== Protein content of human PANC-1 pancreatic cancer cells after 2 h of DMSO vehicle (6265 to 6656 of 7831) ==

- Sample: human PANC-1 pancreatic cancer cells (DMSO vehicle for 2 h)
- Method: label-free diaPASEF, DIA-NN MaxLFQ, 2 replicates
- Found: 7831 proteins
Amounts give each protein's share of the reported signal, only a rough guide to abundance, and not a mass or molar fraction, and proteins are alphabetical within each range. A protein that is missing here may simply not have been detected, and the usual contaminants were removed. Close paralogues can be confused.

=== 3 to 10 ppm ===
gene_name	description
ABCC3	ATP-binding cassette sub-family C member 3
ABHD15	Protein ABHD15
ABHD17B	Alpha/beta hydrolase domain-containing protein 17B
ABTB2	Ankyrin repeat and BTB/POZ domain-containing protein 2
ACVR1	Activin receptor type-1
AEBP2	Zinc finger protein AEBP2
AFAP1L1	Actin filament-associated protein 1-like 1
AGAP1	Arf-GAP with GTPase, ANK repeat and PH domain-containing protein 1
AHR	Aryl hydrocarbon receptor
AKIP1	A-kinase-interacting protein 1
ALKBH1	Nucleic acid dioxygenase ALKBH1
ALPP	Alkaline phosphatase, placental type
AMIGO2	Amphoterin-induced protein 2
AMMECR1L	AMMECR1-like protein
ANAPC2	Anaphase-promoting complex subunit 2
ANKRD44	Serine/threonine-protein phosphatase 6 regulatory ankyrin repeat subunit B
ANKRD50	Ankyrin repeat domain-containing protein 50
ANXA3	Annexin A3
AP1AR	AP-1 complex-associated regulatory protein
AP1G2	AP-1 complex subunit gamma-like 2
ARHGAP10	Rho GTPase-activating protein 10
ARHGAP18	Rho GTPase-activating protein 18
ARID3A	AT-rich interactive domain-containing protein 3A
ARID3B	AT-rich interactive domain-containing protein 3B
ARL14EP	ARL14 effector protein
ARL6	ADP-ribosylation factor-like protein 6
ARSK	Arylsulfatase K
ARV1	Protein ARV1
ASB7	Ankyrin repeat and SOCS box protein 7
ASB9	Ankyrin repeat and SOCS box protein 9
ASXL2	Putative Polycomb group protein ASXL2
ATAT1	Alpha-tubulin N-acetyltransferase 1
ATF6	Cyclic AMP-dependent transcription factor ATF-6 alpha
ATG2A	Autophagy-related protein 2 homolog A
ATP11A	Phospholipid-transporting ATPase IH
ATRN	Attractin
ATXN1	Ataxin-1
AUH	Methylglutaconyl-CoA hydratase, mitochondrial
B4GALT7	Beta-1,4-galactosyltransferase 7
B4GAT1	Beta-1,4-glucuronyltransferase 1
BAG4	BAG family molecular chaperone regulator 4
BARD1	BRCA1-associated RING domain protein 1
BCAS3	BCAS3 microtubule associated cell migration factor
BCL9	B-cell CLL/lymphoma 9 protein
BEND3	BEN domain-containing protein 3
BLZF1	Golgin-45
BMERB1	bMERB domain-containing protein 1
BRD1	Bromodomain-containing protein 1
BRD3	Bromodomain-containing protein 3
BRI3BP	BRI3-binding protein
BRMS1L	Breast cancer metastasis-suppressor 1-like protein
BRPF3	Bromodomain and PHD finger-containing protein 3
BTBD1	BTB/POZ domain-containing protein 1
C1GALT1	Glycoprotein-N-acetylgalactosamine 3-beta-galactosyltransferase 1
C1GALT1C1	C1GALT1-specific chaperone 1
C2CD5	C2 domain-containing protein 5
C6orf120	UPF0669 protein C6orf120
CAMK1	Calcium/calmodulin-dependent protein kinase type 1
CAMSAP1	Calmodulin-regulated spectrin-associated protein 1
CARD19	Caspase recruitment domain-containing protein 19
CBR3	Carbonyl reductase [NADPH] 3
CCDC117	Coiled-coil domain-containing protein 117
CCDC82	Coiled-coil domain-containing protein 82
CCDC85B	Coiled-coil domain-containing protein 85B
CCDC92	Coiled-coil domain-containing protein 92
CDC42EP2	Cdc42 effector protein 2
CDC45	Cell division control protein 45 homolog
CDIPT	CDP-diacylglycerol--inositol 3-phosphatidyltransferase
CDR2L	Cerebellar degeneration-related protein 2-like
CENPM	Centromere protein M
CEP57L1	Centrosomal protein CEP57L1
CEP76	Centrosomal protein of 76 kDa
CHFR	E3 ubiquitin-protein ligase CHFR
CHST12	Carbohydrate sulfotransferase 12
CHST14	Carbohydrate sulfotransferase 14
CINP	Cyclin-dependent kinase 2-interacting protein
CIZ1	Cip1-interacting zinc finger protein
CLCN5	H(+)/Cl(-) exchange transporter 5
CLDN12	Claudin-12
CLDND1	Claudin domain-containing protein 1
CMTM6	CKLF-like MARVEL transmembrane domain-containing protein 6
CNKSR1	Connector enhancer of kinase suppressor of ras 1
COL1A1	Collagen alpha-1(I) chain
COMTD1	Catechol O-methyltransferase domain-containing protein 1
COQ10B	Coenzyme Q-binding protein COQ10 homolog B, mitochondrial
COQ8B	Atypical kinase COQ8B, mitochondrial
COX15	Heme A synthase COX15
CPA4	Carboxypeptidase A4
CRCP	DNA-directed RNA polymerase III subunit RPC9
CSPG4	Chondroitin sulfate proteoglycan 4
CTCF	Transcriptional repressor CTCF
CTNNBIP1	Beta-catenin-interacting protein 1
CUL9	Cullin-9
CXXC5	CXXC-type zinc finger protein 5
CYB5R4	Cytochrome b5 reductase 4
CYREN	Cell cycle regulator of non-homologous end joining
CYRIA	CYFIP-related Rac1 interactor A
DCAF11	DDB1- and CUL4-associated factor 11
DCAF16	DDB1- and CUL4-associated factor 16
DCUN1D3	DCN1-like protein 3
DEAF1	Deformed epidermal autoregulatory factor 1 homolog
DENND5A	DENN domain-containing protein 5A
DESI2	Deubiquitinase DESI2
DHRS11	Dehydrogenase/reductase SDR family member 11
DHX40	Probable ATP-dependent RNA helicase DHX40
DISP2	Protein dispatched homolog 2
DMXL2	DmX-like protein 2
DNAL1	Dynein axonemal light chain 1
DONSON	Protein downstream neighbor of Son
DOP1B	Protein DOP1B
DROSHA	Ribonuclease 3
DTNB	Dystrobrevin beta
DXO	Decapping and exoribonuclease protein
E2F4	Transcription factor E2F4
EAF2	ELL-associated factor 2
EEF2KMT	Protein-lysine N-methyltransferase EEF2KMT
EFCAB2	Dynein regulatory complex protein 8
ELF1	ETS-related transcription factor Elf-1
ELP6	Elongator complex protein 6
ENPP4	Bis(5'-adenosyl)-triphosphatase ENPP4
EPB41L4B	Band 4.1-like protein 4B
EPC2	Enhancer of polycomb homolog 2
ERCC6	DNA excision repair protein ERCC-6
ERF	ETS domain-containing transcription factor ERF
ETV6	Transcription factor ETV6
EXD2	Exonuclease 3'-5' domain-containing protein 2
FAAH	Fatty-acid amide hydrolase 1
FAM111A	Serine protease FAM111A
FANCA	Fanconi anemia group A protein
FARP2	FERM, ARHGEF and pleckstrin domain-containing protein 2
FBXL15	F-box/LRR-repeat protein 15
FBXO42	F-box only protein 42
FBXO5	F-box only protein 5
FEM1B	Protein fem-1 homolog B
FGGY	FGGY carbohydrate kinase domain-containing protein
FHOD3	FH1/FH2 domain-containing protein 3
FIBP	Acidic fibroblast growth factor intracellular-binding protein
FKBP1B	Peptidyl-prolyl cis-trans isomerase FKBP1B
FKBP7	Peptidyl-prolyl cis-trans isomerase FKBP7
FNTB	Protein farnesyltransferase subunit beta
FOXJ3	Forkhead box protein J3
FRMD5	FERM domain-containing protein 5
FRMD6	FERM domain-containing protein 6
GATA4	Transcription factor GATA-4
GDE1	Glycerophosphodiester phosphodiesterase 1
GEN1	Flap endonuclease GEN homolog 1
GFOD2	Glucose-fructose oxidoreductase domain-containing protein 2
GGNBP2	Gametogenetin-binding protein 2
GLDC	Glycine dehydrogenase (decarboxylating), mitochondrial
GLIPR1	Glioma pathogenesis-related protein 1
GON4L	GON-4-like protein
GRK5	G protein-coupled receptor kinase 5
HAUS2	HAUS augmin-like complex subunit 2
HAUS4	HAUS augmin-like complex subunit 4
HAUS5	HAUS augmin-like complex subunit 5
HDAC8	Histone deacetylase 8
HDHD3	Haloacid dehalogenase-like hydrolase domain-containing protein 3
HENMT1	Small RNA 2'-O-methyltransferase
HLCS	Biotin--protein ligase
HMGN5	High mobility group nucleosome-binding domain-containing protein 5
HOXB8	Homeobox protein Hox-B8
HSPBAP1	HSPB1-associated protein 1
HTT	Huntingtin
IFFO2	Intermediate filament family orphan 2
IFT122	Intraflagellar transport protein 122 homolog
INO80B	INO80 complex subunit B
IPO13	Importin-13
ITGB3BP	Centromere protein R
ITM2B	Integral membrane protein 2B
ITM2C	Integral membrane protein 2C
ITPR1	Inositol 1,4,5-trisphosphate-gated calcium channel ITPR1
JADE2	E3 ubiquitin-protein ligase Jade-2
JADE3	Protein Jade-3
JAGN1	Protein jagunal homolog 1
KATNA1	Katanin p60 ATPase-containing subunit A1
KATNAL1	Katanin p60 ATPase-containing subunit A-like 1
KCTD2	BTB/POZ domain-containing protein KCTD2
KCTD3	BTB/POZ domain-containing protein KCTD3
KLF13	Krueppel-like factor 13
KLHL5	Kelch-like protein 5
KMT2C	Histone-lysine N-methyltransferase 2C
KYAT1	Kynurenine--oxoglutarate transaminase 1
L3MBTL2	Lethal(3)malignant brain tumor-like protein 2
LARP1B	La-related protein 1B
LIMK1	LIM domain kinase 1
LIN54	Protein lin-54 homolog
LRCH1	Leucine-rich repeat and calponin homology domain-containing protein 1
LRRC1	Leucine-rich repeat-containing protein 1
LRRC14	Leucine-rich repeat-containing protein 14
LZTS2	Leucine zipper putative tumor suppressor 2
MBD4	Methyl-CpG-binding domain protein 4
MCL1	Induced myeloid leukemia cell differentiation protein Mcl-1
MCM8	DNA helicase MCM8
MDK	Midkine
MKNK1	MAP kinase-interacting serine/threonine-protein kinase 1
MLKL	Mixed lineage kinase domain-like protein
MLXIP	MLX-interacting protein
MND1	Meiotic nuclear division protein 1 homolog
MOB2	MOB kinase activator 2
MPC1	Mitochondrial pyruvate carrier 1
MPDZ	Multiple PDZ domain protein
MTARC2	Mitochondrial amidoxime reducing component 2
MTFR2	Mitochondrial fission regulator 2
MTMR10	Myotubularin-related protein 10
MTMR14	Phosphatidylinositol-3,5-bisphosphate 3-phosphatase MTMR14
MYBL2	Myb-related protein B
MYH13	Myosin-13
N4BP1	NEDD4-binding protein 1
NAB2	NGFI-A-binding protein 2
NACC2	Nucleus accumbens-associated protein 2
NAGLU	Alpha-N-acetylglucosaminidase
NAV2	Neuron navigator 2
NCALD	Neurocalcin-delta
NEK6	Serine/threonine-protein kinase Nek6
NEU3	Sialidase-3
NFIL3	Nuclear factor interleukin-3-regulated protein
NFKBIL1	NF-kappa-B inhibitor-like protein 1
NIBAN1	Protein Niban 1
NID1	Nidogen-1
NOMO2	BOS complex subunit NOMO2
NR2C2	Nuclear receptor subfamily 2 group C member 2
NR2F6	Nuclear receptor subfamily 2 group F member 6
NUBPL	Iron-sulfur cluster transfer protein NUBPL
OASL	2'-5'-oligoadenylate synthase-like protein
OSGEPL1	tRNA N6-adenosine threonylcarbamoyltransferase, mitochondrial
PANK2	Pantothenate kinase 2, mitochondrial
PANK3	Pantothenate kinase 3
PAPOLG	Poly(A) polymerase gamma
PARP10	Protein mono-ADP-ribosyltransferase PARP10
PARP9	Protein mono-ADP-ribosyltransferase PARP9
PBX2	Pre-B-cell leukemia transcription factor 2
PCGF3	Polycomb group RING finger protein 3
PCTP	Phosphatidylcholine transfer protein
PDCD4	Programmed cell death protein 4
PEAR1	Platelet endothelial aggregation receptor 1
PEX1	Peroxisomal ATPase PEX1
PGGHG	Protein-glucosylgalactosylhydroxylysine glucosidase
PGGT1B	Geranylgeranyl transferase type-1 subunit beta
PGK2	Phosphoglycerate kinase 2
PHACTR2	Phosphatase and actin regulator 2
PHLDB2	Pleckstrin homology-like domain family B member 2
PI4KA	Phosphatidylinositol 4-kinase alpha
PIBF1	Progesterone-induced-blocking factor 1
PITPNM1	Membrane-associated phosphatidylinositol transfer protein 1
PJA2	E3 ubiquitin-protein ligase Praja-2
PLEK2	Pleckstrin-2
PLEKHA2	Pleckstrin homology domain-containing family A member 2
POLR2M	DNA-directed RNA polymerase II subunit GRINL1A
POMK	Protein O-mannose kinase
POMT1	Protein O-mannosyl-transferase 1
PPFIA3	Liprin-alpha-3
PPP2R2D	Serine/threonine-protein phosphatase 2A 55 kDa regulatory subunit B delta isoform
PRAME	Melanoma antigen preferentially expressed in tumors
PRKAB2	5'-AMP-activated protein kinase subunit beta-2
PRUNE1	Exopolyphosphatase PRUNE1
PSEN2	Presenilin-2
PSMB10	Proteasome subunit beta type-10
PTAR1	Protein prenyltransferase alpha subunit repeat-containing protein 1
PTOV1	Prostate tumor-overexpressed gene 1 protein
PWWP2A	PWWP domain-containing protein 2A
QPCTL	Glutaminyl-peptide cyclotransferase-like protein
R3HCC1L	Coiled-coil domain-containing protein R3HCC1L
RAB27A	Ras-related protein Rab-27A
RAB28	Ras-related protein Rab-28
RAB3IL1	Guanine nucleotide exchange factor for Rab-3A
RAD17	Cell cycle checkpoint protein RAD17
RASA3	Ras GTPase-activating protein 3
RBM23	Probable RNA-binding protein 23
RBSN	Rabenosyn-5
RC3H2	Roquin-2
RCN3	Reticulocalbin-3
RECQL4	ATP-dependent DNA helicase Q4
REEP4	Receptor expression-enhancing protein 4
RGP1	RAB6A-GEF complex partner protein 2
RGS19	Regulator of G-protein signaling 19
RICTOR	Rapamycin-insensitive companion of mTOR
RNF13	E3 ubiquitin-protein ligase RNF13
RNF135	E3 ubiquitin-protein ligase RNF135
RNF31	E3 ubiquitin-protein ligase RNF31
RRAD	GTP-binding protein RAD
RRAGB	Ras-related GTP-binding protein B
RSAD1	Radical S-adenosyl methionine domain-containing protein 1, mitochondrial
RSPRY1	RING finger and SPRY domain-containing protein 1
RUFY3	Protein RUFY3
SARM1	NAD(+) hydrolase SARM1
SCYL3	Protein-associating with the carboxyl-terminal domain of ezrin
SECISBP2L	Selenocysteine insertion sequence-binding protein 2-like
SELENOT	Thioredoxin reductase-like selenoprotein T
SENP8	Sentrin-specific protease 8
SEPTIN5	Septin-5
SERGEF	Secretion-regulating guanine nucleotide exchange factor
SETD9	SET domain-containing protein 9
SFR1	Swi5-dependent recombination DNA repair protein 1 homolog
SIDT2	SID1 transmembrane family member 2
SIK2	Serine/threonine-protein kinase SIK2
SKA2	Spindle and kinetochore-associated protein 2
SLC12A6	Solute carrier family 12 member 6
SLC25A33	Solute carrier family 25 member 33
SLC2A6	Solute carrier family 2, facilitated glucose transporter member 6
SLC30A7	Zinc transporter 7
SLC9A1	Sodium/hydrogen exchanger 1
SLC9A7	Sodium/hydrogen exchanger 7
SMG5	Nonsense-mediated mRNA decay factor SMG5
SMPD1	Sphingomyelin phosphodiesterase
SMPD2	Sphingomyelin phosphodiesterase 2
SMUG1	Single-strand selective monofunctional uracil DNA glycosylase
SNAPC1	snRNA-activating protein complex subunit 1
SNX13	Sorting nexin-13
SNX7	Sorting nexin-7
SOX13	Transcription factor SOX-13
SPICE1	Spindle and centriole-associated protein 1
SPRED2	Sprouty-related, EVH1 domain-containing protein 2
SPTBN2	Spectrin beta chain, non-erythrocytic 2
SRR	Serine racemase
SSX2IP	Afadin- and alpha-actinin-binding protein
ST7	Suppressor of tumorigenicity 7 protein
STARD10	START domain-containing protein 10
STING1	Stimulator of interferon genes protein
STK38L	Serine/threonine-protein kinase 38-like
STMN3	Stathmin-3
SUMF1	Formylglycine-generating enzyme
SUPT3H	Transcription initiation protein SPT3 homolog
SUV39H1	Histone-lysine N-methyltransferase SUV39H1
SYDE1	Rho GTPase-activating protein SYDE1
SYVN1	E3 ubiquitin-protein ligase synoviolin
TAF3	Transcription initiation factor TFIID subunit 3
TAGLN	Transgelin
TANGO6	Transport and Golgi organization protein 6 homolog
TBC1D22B	TBC1 domain family member 22B
TBX1	T-box transcription factor TBX1
TENT2	Poly(A) RNA polymerase GLD2
TGIF1	Homeobox protein TGIF1
THAP4	Peroxynitrite isomerase THAP4
THBD	Thrombomodulin
THUMPD2	U6 snRNA (guanine-N(2))-methyltransferase THUMPD2
THY1	Thy-1 membrane glycoprotein
TINF2	TERF1-interacting nuclear factor 2
TM9SF1	Transmembrane 9 superfamily member 1
TMEM120B	Transmembrane protein 120B
TMEM161A	Transmembrane protein 161A
TMEM192	Transmembrane protein 192
TMEM63A	Mechanosensitive cation channel TMEM63A
TMEM63B	Mechanosensitive cation channel TMEM63B
TNFRSF10B	Tumor necrosis factor receptor superfamily member 10B
TNK2	Activated CDC42 kinase 1
TOX2	TOX high mobility group box family member 2
TPPP3	Tubulin polymerization-promoting protein family member 3
TPST1	Protein-tyrosine sulfotransferase 1
TRAPPC9	Trafficking protein particle complex subunit 9
TRMT10A	tRNA methyltransferase 10 homolog A
TSC1	Hamartin
TSR3	18S rRNA aminocarboxypropyltransferase
TTC12	Tetratricopeptide repeat protein 12
TTC13	Tetratricopeptide repeat protein 13
TTC21B	Tetratricopeptide repeat protein 21B
TTC31	Tetratricopeptide repeat protein 31
TUBGCP6	Gamma-tubulin complex component 6
TUT7	Terminal uridylyltransferase 7
UBE2J1	Ubiquitin-conjugating enzyme E2 J1
UBTD1	Ubiquitin domain-containing protein 1
ULK3	Serine/threonine-protein kinase ULK3
UNC13B	Protein unc-13 homolog B
USP54	Ubiquitin carboxyl-terminal hydrolase 54
VANGL1	Vang-like protein 1
VASN	Vasorin
VCF1	Protein VCF1
VRK3	Serine/threonine-protein kinase VRK3
VWA5A	von Willebrand factor A domain-containing protein 5A
WDR24	GATOR2 complex protein WDR24
WDR35	WD repeat-containing protein 35
WDR47	WD repeat-containing protein 47
WT1	Wilms tumor protein
ZBTB11	Zinc finger and BTB domain-containing protein 11
ZBTB2	Zinc finger and BTB domain-containing protein 2
ZCCHC7	Zinc finger CCHC domain-containing protein 7
ZEB1	Zinc finger E-box-binding homeobox 1
ZFAND2B	AN1-type zinc finger protein 2B
ZFHX3	Zinc finger homeobox protein 3
ZFP36L2	mRNA decay activator protein ZFP36L2
ZFX	Zinc finger X-chromosomal protein
ZFYVE9	Zinc finger FYVE domain-containing protein 9
ZNF131	Zinc finger protein 131
ZNF146	Zinc finger protein OZF
ZNF184	Zinc finger protein 184
ZNF239	Zinc finger protein 239
ZNF292	Zinc finger protein 292
ZNF407	Zinc finger protein 407
ZNF511	Zinc finger protein 511
ZNF525	Zinc finger protein 525
ZNF532	Zinc finger protein 532
ZNF592	Zinc finger protein 592
ZZZ3	ZZ-type zinc finger-containing protein 3